**Bacteroides thetaiotaomicron BT_1242 (ABC transporter ATP-binding protein)**

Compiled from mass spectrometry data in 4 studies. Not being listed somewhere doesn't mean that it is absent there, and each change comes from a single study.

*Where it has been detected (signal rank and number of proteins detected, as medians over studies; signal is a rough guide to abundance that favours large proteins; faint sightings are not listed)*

• cultured cells (Bacteroides thetaiotaomicron with Agathobacter rectalis)	rank 500 of 2000 (1 study)
• cultured cells	rank 570 of 1900 (4 studies, 490 to 620)

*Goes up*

• whole cells of Bacteroides thetaiotaomicron VPI-5482 | ppGpp0 in rokA deletion vs rokA deletion alone | 1.6-fold (n=5)

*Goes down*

• whole cells of Bacteroides thetaiotaomicron VPI-5482 | rokA (glucokinase) deletion vs wild type | 2.1-fold (n=5)